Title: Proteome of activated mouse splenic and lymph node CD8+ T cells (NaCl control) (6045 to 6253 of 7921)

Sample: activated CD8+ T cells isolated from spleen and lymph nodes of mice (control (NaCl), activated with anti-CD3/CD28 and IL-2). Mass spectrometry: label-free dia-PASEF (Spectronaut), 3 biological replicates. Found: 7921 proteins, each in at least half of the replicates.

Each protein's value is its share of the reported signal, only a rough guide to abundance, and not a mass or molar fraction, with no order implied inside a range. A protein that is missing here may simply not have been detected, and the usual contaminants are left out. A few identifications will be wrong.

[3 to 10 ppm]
- Abhd17a
- Abtb3
- Adam17
- Adat2
- Airim
- Ankib1
- Arap2
- Arf2
- Arfgap3
- Arhgap12
- Arl6
- Armc5
- Aspm
- Aste1
- B230307C23Rik
- B3GNT2
- Bard1
- Batf
- Bcap29
- Bcas3
- Bltp3b
- Bpifa2
- Brd1
- Btd
- Btrc
- Ca2
- Camk1d
- Ccdc28a
- Ccdc71l
- Ccl3
- Ccr9
- Cd160
- Cd37
- Cdc42se1
- Cdc7
- Cdk10
- Cenpm
- Cep152
- Cep20
- Coa8
- Coq8b
- Dapk3
- Dcun1d2
- Ddah2
- Ddhd1
- Ddx59
- Dennd1c
- Dhx40
- Dus4l
- Dusp3
- Dvl3
- E2f2
- Egr1
- Egr3
- Eif2ak3
- Enkd1
- Ergic2
- Ext2
- Fam120b
- Fam193b
- Fam222b
- Fanca
- Fastkd3
- Fbxl3
- Flot2
- Fnip1
- Fosb
- Foxm1
- Fscn1
- Galns
- Gdap2
- Gpam
- Gpr89
- Gps2
- Gtf3a
- Gtpbp3
- Gvin3
- Hmg20b
- Hs2st1
- Idh1
- Irf5
- Isoc2b
- Itga3
- Itgb7
- Itpkb
- Kat2a
- Kctd17
- Kdm5a
- Kif16b
- Lgals7
- Lilrb4a
- Lman2l
- Lpgat1
- Lrp10
- Lztr1
- Maf1
- Magee1
- Mapkap1
- Mastl
- Maz
- Mbtd1
- Meak7
- Med26
- Mettl4
- Mfap3
- Mfhas1
- Mns1
- Mrm1
- Msl2
- Mtfr2
- Mtg2
- Mus81
- Nckipsd
- Ndufaf4
- Ndufaf5
- Ndufb1
- Neil1
- Nlrc5
- Nmnat3
- Npc1
- Nr2c1
- Nudt1
- Pacc1
- Pcgf2
- Pcyox1l
- Pde3b
- Pdzd11
- Pex1
- Pex11b
- Pex6
- Pigx
- Pja2
- Plekha3
- Pnpla6
- Ppp1r1b
- Prdm15
- Prepl
- Prkcb
- Prkra
- Prxl2b
- Ptgr1
- Ptpn3
- Ptrh1
- Q91V76 Ester hydrolase C11orf54 homolog
- R3hdm2
- R3hdm4
- Rab24
- Rad1
- Rad51d
- Ralgapa2
- Rbis
- Reep3
- Rfx5
- Rimoc1
- RO60
- Sapcd2
- Sass6
- Scrn3
- Septin8
- Sirt6
- Slamf1
- Slc1a4
- Slc30a6
- Slc30a9
- Slc38a10
- Slc5a3
- Slco4a1
- Snapc4
- Snx11
- Stk3
- Stx16
- Stx18
- Styx
- Syngr2
- Tada2b
- Taok1
- Tapt1
- Tepsin
- Terf2
- Tesc
- Tfcp2
- Tgfbrap1
- Tgif1
- Them4
- Timm17a
- Tle4
- Tm2d3
- Tmem126b
- Tmem154
- Tmem168
- Tor2a
- Tp53
- Tp53bp2
- Traf5
- Trim14
- Tst
- Ubiad1
- Ubl3
- Ubn1
- Vars2
- Wdr47
- Zbtb1
- Zfp384
- Zkscan3
- Znf142
- Znf219
- Znf48
- Znf608
- Znf639